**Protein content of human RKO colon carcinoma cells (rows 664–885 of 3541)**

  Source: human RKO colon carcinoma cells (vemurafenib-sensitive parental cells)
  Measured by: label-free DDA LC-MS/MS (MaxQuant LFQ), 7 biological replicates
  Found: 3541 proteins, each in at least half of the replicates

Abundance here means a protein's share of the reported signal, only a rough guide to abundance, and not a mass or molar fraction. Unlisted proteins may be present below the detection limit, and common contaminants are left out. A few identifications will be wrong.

| Rank | Gene | Name | Amount (%) |
| --- | --- | --- | --- |
| 664 | CUL1 | Cullin-1 | 0.027 |
| 665 | NUP205 | Nuclear pore complex protein Nup205 | 0.027 |
| 666 | SEPTIN11 | Septin-11 | 0.027 |
| 667 | RCC2 | Protein RCC2 | 0.027 |
| 668 | RAB5C | Ras-related protein Rab-5C | 0.027 |
| 669 | DLST | Dihydrolipoyllysine-residue succinyltransferase component of 2-oxoglutarate dehydrogenase complex, mitochondrial | 0.027 |
| 670 | RRP1B | Ribosomal RNA processing protein 1 homolog B | 0.027 |
| 671 | ZNF638 | Zinc finger protein 638 | 0.027 |
| 672 | AIMP1 | Aminoacyl tRNA synthase complex-interacting multifunctional protein 1 | 0.027 |
| 673 | HNRNPUL2 | Heterogeneous nuclear ribonucleoprotein U-like protein 2 | 0.027 |
| 674 | HAT1 | Histone acetyltransferase type B catalytic subunit | 0.027 |
| 675 | RBM28 | RNA-binding protein 28 | 0.027 |
| 676 | ETF1 | Eukaryotic peptide chain release factor subunit 1 | 0.027 |
| 677 | LYAR | Cell growth-regulating nucleolar protein | 0.027 |
| 678 | MTHFD1L | Monofunctional C1-tetrahydrofolate synthase, mitochondrial | 0.027 |
| 679 | EIF3M | Eukaryotic translation initiation factor 3 subunit M | 0.027 |
| 680 | EIF2A | Eukaryotic translation initiation factor 2A | 0.027 |
| 681 | ACAT2 | Acetyl-CoA acetyltransferase, cytosolic | 0.026 |
| 682 | TUBA4A | Tubulin alpha-4A chain | 0.026 |
| 683 | ELAVL1 | ELAV-like protein 1 | 0.026 |
| 684 | RRP12 | RRP12-like protein | 0.026 |
| 685 | ELAC2 | Zinc phosphodiesterase ELAC protein 2 | 0.026 |
| 686 | ATP6V1A | V-type proton ATPase catalytic subunit A | 0.026 |
| 687 | HEATR1 | HEAT repeat-containing protein 1 | 0.026 |
| 688 | DNAJA2 | DnaJ homolog subfamily A member 2 | 0.026 |
| 689 | ATP6V1B2 | V-type proton ATPase subunit B, brain isoform | 0.026 |
| 690 | PES1 | Pescadillo homolog | 0.026 |
| 691 | HDAC1 | Histone deacetylase 1 | 0.026 |
| 692 | WDR43 | WD repeat-containing protein 43 | 0.026 |
| 693 | MOV10 | Helicase MOV-10 | 0.026 |
| 694 | NOMO1 | BOS complex subunit NOMO1 | 0.026 |
| 695 | APEH | Acylamino-acid-releasing enzyme | 0.026 |
| 696 | RPA1 | Replication protein A 70 kDa DNA-binding subunit | 0.025 |
| 697 | SEC16A | Protein transport protein Sec16A | 0.025 |
| 698 | PAFAH1B1 | Platelet-activating factor acetylhydrolase IB subunit beta | 0.025 |
| 699 | LUC7L2 | Putative RNA-binding protein Luc7-like 2 | 0.025 |
| 700 | SART3 | Spliceosome associated factor 3, U4/U6 recycling protein | 0.025 |
| 701 | IPO4 | Importin-4 | 0.025 |
| 702 | U2AF1/U2AF1L4 | Splicing factor U2AF 35 kDa subunit | 0.025 |
| 703 | SMC3 | Structural maintenance of chromosomes protein 3 | 0.025 |
| 704 | CYB5R3 | NADH-cytochrome b5 reductase 3 | 0.025 |
| 705 | PTGR1 | Prostaglandin reductase 1 | 0.025 |
| 706 | MYOF | Myoferlin | 0.025 |
| 707 | PTPN1 | Tyrosine-protein phosphatase non-receptor type 1 | 0.025 |
| 708 | ACADM | Medium-chain specific acyl-CoA dehydrogenase, mitochondrial | 0.025 |
| 709 | WBP11 | WW domain-binding protein 11 | 0.025 |
| 710 | EWSR1 | RNA-binding protein EWS | 0.025 |
| 711 | RBM39 | RNA-binding protein 39 | 0.025 |
| 712 | EPB41L2 | Band 4.1-like protein 2 | 0.025 |
| 713 | TUBA1C | Tubulin alpha-1C chain | 0.025 |
| 714 | ANP32A | Acidic leucine-rich nuclear phosphoprotein 32 family member A | 0.025 |
| 715 | FAU | Ubiquitin-like FUBI-ribosomal protein eS30 fusion protein | 0.025 |
| 716 | MTREX | Exosome RNA helicase MTR4 | 0.024 |
| 717 | G3BP2 | Ras GTPase-activating protein-binding protein 2 | 0.024 |
| 718 | ACIN1 | Apoptotic chromatin condensation inducer in the nucleus | 0.024 |
| 719 | PSMD4 | 26S proteasome non-ATPase regulatory subunit 4 | 0.024 |
| 720 | RAP1A | Ras-related protein Rap-1A | 0.024 |
| 721 | HDLBP | Vigilin | 0.024 |
| 722 | ARPC4 | Actin-related protein 2/3 complex subunit 4 | 0.024 |
| 723 | CDC42 | Cell division control protein 42 homolog | 0.024 |
| 724 | PYGB | Glycogen phosphorylase, brain form | 0.024 |
| 725 | THOP1 | Thimet oligopeptidase | 0.024 |
| 726 | EEA1 | Early endosome antigen 1 | 0.024 |
| 727 | DHX30 | ATP-dependent RNA helicase DHX30 | 0.024 |
| 728 | DPYSL2 | Dihydropyrimidinase-related protein 2 | 0.024 |
| 729 | IMPDH1 | Inosine-5'-monophosphate dehydrogenase 1 | 0.024 |
| 730 | RPS21 | Small ribosomal subunit protein eS21 | 0.024 |
| 731 | TMED10 | Transmembrane emp24 domain-containing protein 10 | 0.024 |
| 732 | GLS | Glutaminase kidney isoform, mitochondrial | 0.024 |
| 733 | HADH | Hydroxyacyl-coenzyme A dehydrogenase, mitochondrial | 0.024 |
| 734 | NUP155 | Nuclear pore complex protein Nup155 | 0.024 |
| 735 | ATXN2L | Ataxin-2-like protein | 0.024 |
| 736 | GNAI2 | Guanine nucleotide-binding protein G(i) subunit alpha-2 | 0.024 |
| 737 | PLIN3 | Perilipin-3 | 0.024 |
| 738 | SMS | Spermine synthase | 0.023 |
| 739 | SBDS | Ribosome maturation protein SBDS | 0.023 |
| 740 | G6PD | Glucose-6-phosphate 1-dehydrogenase | 0.023 |
| 741 | SNRPE | Small nuclear ribonucleoprotein E | 0.023 |
| 742 | SRM | Spermidine synthase | 0.023 |
| 743 | XPNPEP1 | Xaa-Pro aminopeptidase 1 | 0.023 |
| 744 | NMT1 | Glycylpeptide N-tetradecanoyltransferase 1 | 0.023 |
| 745 | EIF5 | Eukaryotic translation initiation factor 5 | 0.023 |
| 746 | TWF1 | Twinfilin-1 | 0.023 |
| 747 | RBBP7 | Histone-binding protein RBBP7 | 0.023 |
| 748 | ALDOC | Fructose-bisphosphate aldolase C | 0.023 |
| 749 | PPP2CA | Serine/threonine-protein phosphatase 2A catalytic subunit alpha isoform | 0.023 |
| 750 | SERPINB6 | Serpin B6 | 0.023 |
| 751 | RPSA | Small ribosomal subunit protein uS2 | 0.023 |
| 752 | VASP | Vasodilator-stimulated phosphoprotein | 0.023 |
| 753 | HSDL2 | Hydroxysteroid dehydrogenase-like protein 2 | 0.023 |
| 754 | UGDH | UDP-glucose 6-dehydrogenase | 0.023 |
| 755 | DDX18 | ATP-dependent RNA helicase DDX18 | 0.023 |
| 756 | CYRIB | CYFIP-related Rac1 interactor B | 0.023 |
| 757 | EPHA2 | Ephrin type-A receptor 2 | 0.023 |
| 758 | TOP2B | DNA topoisomerase 2-beta | 0.022 |
| 759 | NUP153 | Nuclear pore complex protein Nup153 | 0.022 |
| 760 | TOR1AIP1 | Torsin-1A-interacting protein 1 | 0.022 |
| 761 | RRM2 | Ribonucleoside-diphosphate reductase subunit M2 | 0.022 |
| 762 | SYNE2 | Nesprin-2 | 0.022 |
| 763 | PRKCSH | Glucosidase 2 subunit beta | 0.022 |
| 764 | NASP | Nuclear autoantigenic sperm protein | 0.022 |
| 765 | CALD1 | Caldesmon | 0.022 |
| 766 | TMX1 | Thioredoxin-related transmembrane protein 1 | 0.022 |
| 767 | CORO1B | Coronin-1B | 0.022 |
| 768 | METAP1 | Methionine aminopeptidase 1 | 0.022 |
| 769 | DRG1 | Developmentally-regulated GTP-binding protein 1 | 0.022 |
| 770 | PTGES2 | Prostaglandin E synthase 2 | 0.022 |
| 771 | PGM2 | Phosphopentomutase | 0.022 |
| 772 | PTK2 | Focal adhesion kinase 1 | 0.021 |
| 773 | SNX6 | Sorting nexin-6 | 0.021 |
| 774 | PPAT | Amidophosphoribosyltransferase | 0.021 |
| 775 | H1-10 | Histone H1.10 | 0.021 |
| 776 | EDF1 | Endothelial differentiation-related factor 1 | 0.021 |
| 777 | QDPR | Dihydropteridine reductase | 0.021 |
| 778 | UMPS | Uridine 5'-monophosphate synthase | 0.021 |
| 779 | APMAP | Adipocyte plasma membrane-associated protein | 0.021 |
| 780 | SLC25A11 | Mitochondrial 2-oxoglutarate/malate carrier protein | 0.021 |
| 781 | NOLC1 | Nucleolar and coiled-body phosphoprotein 1 | 0.021 |
| 782 | RECQL | ATP-dependent DNA helicase Q1 | 0.021 |
| 783 | SERPINB1 | Leukocyte elastase inhibitor | 0.021 |
| 784 | UHRF1 | E3 ubiquitin-protein ligase UHRF1 | 0.021 |
| 785 | TOMM40 | Mitochondrial import receptor subunit TOM40 homolog | 0.021 |
| 786 | GSS | Glutathione synthetase | 0.021 |
| 787 | KPNA6 | Importin subunit alpha-7 | 0.021 |
| 788 | RAB10 | Ras-related protein Rab-10 | 0.02 |
| 789 | SMC4 | Structural maintenance of chromosomes protein 4 | 0.02 |
| 790 | HSD17B12 | Very-long-chain 3-oxoacyl-CoA reductase | 0.02 |
| 791 | TSFM | Elongation factor Ts, mitochondrial | 0.02 |
| 792 | GDI1 | Rab GDP dissociation inhibitor alpha | 0.02 |
| 793 | MTCH2 | Mitochondrial carrier homolog 2 | 0.02 |
| 794 | CRAT | Carnitine O-acetyltransferase | 0.02 |
| 795 | RO60 | RNA-binding protein RO60 | 0.02 |
| 796 | PRDX4 | Peroxiredoxin-4 | 0.02 |
| 797 | RAB1B/RAB1C | Ras-related protein Rab-1B | 0.02 |
| 798 | CYFIP1 | Cytoplasmic FMR1-interacting protein 1 | 0.02 |
| 799 | PRPF4 | U4/U6 small nuclear ribonucleoprotein Prp4 | 0.02 |
| 800 | MCCC2 | Methylcrotonoyl-CoA carboxylase beta chain, mitochondrial | 0.02 |
| 801 | SRP72 | Signal recognition particle subunit SRP72 | 0.02 |
| 802 | PITPNB | Phosphatidylinositol transfer protein beta isoform | 0.02 |
| 803 | ACSL1 | Long-chain-fatty-acid--CoA ligase 1 | 0.02 |
| 804 | STAU1 | Double-stranded RNA-binding protein Staufen homolog 1 | 0.02 |
| 805 | SARNP | SAP domain-containing ribonucleoprotein | 0.02 |
| 806 | CLPX | ATP-dependent clpX-like chaperone, mitochondrial | 0.02 |
| 807 | RBM25 | RNA-binding protein 25 | 0.02 |
| 808 | PRKAR2A | cAMP-dependent protein kinase type II-alpha regulatory subunit | 0.02 |
| 809 | LRBA | Lipopolysaccharide-responsive and beige-like anchor protein | 0.019 |
| 810 | FXR2 | RNA-binding protein FXR2 | 0.019 |
| 811 | SON | Protein SON | 0.019 |
| 812 | PRDX3 | Thioredoxin-dependent peroxide reductase, mitochondrial | 0.019 |
| 813 | ACAD9 | Complex I assembly factor ACAD9, mitochondrial | 0.019 |
| 814 | ERO1A | ERO1-like protein alpha | 0.019 |
| 815 | XPO5 | Exportin-5 | 0.019 |
| 816 | PDHB | Pyruvate dehydrogenase E1 component subunit beta, mitochondrial | 0.019 |
| 817 | MAP2K3 | Dual specificity mitogen-activated protein kinase kinase 3 | 0.019 |
| 818 | CSRP1 | Cysteine and glycine-rich protein 1 | 0.019 |
| 819 | DBNL | Drebrin-like protein | 0.019 |
| 820 | MAPK1 | Mitogen-activated protein kinase 1 | 0.019 |
| 821 | DAZAP1 | DAZ-associated protein 1 | 0.019 |
| 822 | PEPD | Xaa-Pro dipeptidase | 0.019 |
| 823 | RPS28 | Small ribosomal subunit protein eS28 | 0.019 |
| 824 | PRPF6 | Pre-mRNA-processing factor 6 | 0.019 |
| 825 | METAP2 | Methionine aminopeptidase 2 | 0.019 |
| 826 | GTF3C4 | General transcription factor 3C polypeptide 4 | 0.019 |
| 827 | UNC45A | Protein unc-45 homolog A | 0.019 |
| 828 | WDR36 | WD repeat-containing protein 36 | 0.019 |
| 829 | TRIM25 | E3 ubiquitin/ISG15 ligase TRIM25 | 0.019 |
| 830 | TBL3 | Transducin beta-like protein 3 | 0.019 |
| 831 | SNRNP40 | U5 small nuclear ribonucleoprotein 40 kDa protein | 0.019 |
| 832 | SNRPA | U1 small nuclear ribonucleoprotein A | 0.019 |
| 833 | EBNA1BP2 | Probable rRNA-processing protein EBP2 | 0.019 |
| 834 | PGM1 | Phosphoglucomutase-1 | 0.019 |
| 835 | ACSL4 | Long-chain-fatty-acid--CoA ligase 4 | 0.019 |
| 836 | SMTN | Smoothelin | 0.019 |
| 837 | EDC4 | Enhancer of mRNA-decapping protein 4 | 0.019 |
| 838 | SEPTIN9 | Septin-9 | 0.019 |
| 839 | CELF1 | CUGBP Elav-like family member 1 | 0.019 |
| 840 | DDX39A | ATP-dependent RNA helicase DDX39A | 0.019 |
| 841 | PTPA | Serine/threonine-protein phosphatase 2A activator | 0.018 |
| 842 | SMU1 | WD40 repeat-containing protein SMU1 | 0.018 |
| 843 | DNM2 | Dynamin-2 | 0.018 |
| 844 | ATP5MF | ATP synthase F(0) complex subunit f, mitochondrial | 0.018 |
| 845 | CDV3 | Protein CDV3 homolog | 0.018 |
| 846 | PDHA1 | Pyruvate dehydrogenase E1 component subunit alpha, somatic form, mitochondrial | 0.018 |
| 847 | MYO1C | Unconventional myosin-Ic | 0.018 |
| 848 | NOC2L | Nucleolar complex protein 2 homolog | 0.018 |
| 849 | SEC23B | Protein transport protein Sec23B | 0.018 |
| 850 | ESD | S-formylglutathione hydrolase | 0.018 |
| 851 | STRBP | Spermatid perinuclear RNA-binding protein | 0.018 |
| 852 | PRPF31 | U4/U6 small nuclear ribonucleoprotein Prp31 | 0.018 |
| 853 | PGAM5 | Serine/threonine-protein phosphatase PGAM5, mitochondrial | 0.018 |
| 854 | DPP3 | Dipeptidyl peptidase 3 | 0.018 |
| 855 | ERP44 | Endoplasmic reticulum resident protein 44 | 0.018 |
| 856 | HACD3 | Very-long-chain (3R)-3-hydroxyacyl-CoA dehydratase 3 | 0.018 |
| 857 | HMGN2 | Non-histone chromosomal protein HMG-17 | 0.018 |
| 858 | IGF2BP2 | Insulin-like growth factor 2 mRNA-binding protein 2 | 0.018 |
| 859 | SAE1 | SUMO-activating enzyme subunit 1 | 0.018 |
| 860 | SNX2 | Sorting nexin-2 | 0.018 |
| 861 | NCKAP1 | Nck-associated protein 1 | 0.018 |
| 862 | SSR4 | Translocon-associated protein subunit delta | 0.018 |
| 863 | PDE12 | 2',5'-phosphodiesterase 12 | 0.018 |
| 864 | PHF5A | PHD finger-like domain-containing protein 5A | 0.018 |
| 865 | PNN | Pinin | 0.018 |
| 866 | CSNK1A1 | Casein kinase I isoform alpha | 0.018 |
| 867 | UBE2L3 | Ubiquitin-conjugating enzyme E2 L3 | 0.017 |
| 868 | IDH2 | Isocitrate dehydrogenase [NADP], mitochondrial | 0.017 |
| 869 | DYNC1I2 | Cytoplasmic dynein 1 intermediate chain 2 | 0.017 |
| 870 | VAPA | Vesicle-associated membrane protein-associated protein A | 0.017 |
| 871 | EXOSC10 | Exosome complex component 10 | 0.017 |
| 872 | UBE2M | NEDD8-conjugating enzyme Ubc12 | 0.017 |
| 873 | EEF1B2 | Elongation factor 1-beta | 0.017 |
| 874 | CCDC47 | PAT complex subunit CCDC47 | 0.017 |
| 875 | DDX23 | Probable ATP-dependent RNA helicase DDX23 | 0.017 |
| 876 | BDH1 | D-beta-hydroxybutyrate dehydrogenase, mitochondrial | 0.017 |
| 877 | IVD | Isovaleryl-CoA dehydrogenase, mitochondrial | 0.017 |
| 878 | NPLOC4 | Nuclear protein localization protein 4 homolog | 0.017 |
| 879 | USP10 | Ubiquitin carboxyl-terminal hydrolase 10 | 0.017 |
| 880 | WDR5 | WD repeat-containing protein 5 | 0.017 |
| 881 | PSMD13 | 26S proteasome non-ATPase regulatory subunit 13 | 0.017 |
| 882 | PSME2 | Proteasome activator complex subunit 2 | 0.017 |
| 883 | SNW1 | SNW domain-containing protein 1 | 0.017 |
| 884 | TRMT10C | tRNA methyltransferase 10 homolog C | 0.017 |
| 885 | SUPT5H | Transcription elongation factor SPT5 | 0.017 |